== 11-HEPE ==

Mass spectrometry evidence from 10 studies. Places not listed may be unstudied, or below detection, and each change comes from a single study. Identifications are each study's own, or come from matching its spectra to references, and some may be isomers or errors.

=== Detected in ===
- blood serum (Mus musculus) — 3 studies
- liver (Homo sapiens) — 1 study
- blood plasma (Homo sapiens) — 1 study
- feces (Homo sapiens) — 1 study
- heart (Mus musculus) — 1 study
- lung (Mus musculus) — 1 study
- blood plasma (Mus musculus) — 1 study
- colon (Rattus norvegicus) — 1 study
- blood plasma (Rattus norvegicus) — 1 study

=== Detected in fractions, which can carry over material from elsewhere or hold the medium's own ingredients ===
- bone marrow-derived macrophages, culture medium (Mus musculus) — 1 study

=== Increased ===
- EPA-FFA vs control diet, in blood plasma of male F344 Pirc rats: 9.4x (n=7)
- low-dose TP-252 vs control diet, in blood plasma of male F344 Pirc rats: 16x (n=7)
- high-dose TP-252 vs control diet, in blood plasma of male F344 Pirc rats: 18x (n=7)
- high-dose TP-252 plus naproxen vs control diet, in blood plasma of male F344 Pirc rats: 15x (n=7)
- SACM (1%, 3 h) vs untreated, wild type, in supernatants of polarized bone marrow-derived macrophages from female mice (polarization phenotype not specified per column): 2.6x (n=4)
- SACM (1%, 3 h) vs untreated, wild type, in supernatants of polarized bone marrow-derived macrophages from male mice (polarization phenotype not specified per column): 2.7x (n=5)
- EPA-FFA vs control diet, in tumor-adjacent normal colon of male F344 Pirc rats: 6.2x (n=7)
- low-dose TP-252 vs control diet, in tumor-adjacent normal colon of male F344 Pirc rats: 7.8x (n=7)
- high-dose TP-252 vs control diet, in tumor-adjacent normal colon of male F344 Pirc rats: 19x (n=7)
- high-dose TP-252 plus naproxen vs control diet, in tumor-adjacent normal colon of male F344 Pirc rats: 9.4x (n=7)

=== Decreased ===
- naproxen vs control diet, in tumor-adjacent normal colon of male F344 Pirc rats: 3.2x (n=6)